Title: XP_020949450.1 alanine--tRNA ligase, cytoplasmic, Sus scrofa

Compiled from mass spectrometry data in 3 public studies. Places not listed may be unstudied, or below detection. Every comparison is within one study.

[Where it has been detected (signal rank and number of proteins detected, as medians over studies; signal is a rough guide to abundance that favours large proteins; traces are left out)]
- muscle satellite cells — no. 280 of 2700 (1 study)
- skeletal muscle (thigh) — no. 550 of 1700 (1 study)
- skeletal muscle (upper arm) — no. 550 of 1600 (1 study)
- skeletal muscle — no. 610 of 1800 (2 studies, 420 to 800)
- heart — no. 770 of 1700 (1 study)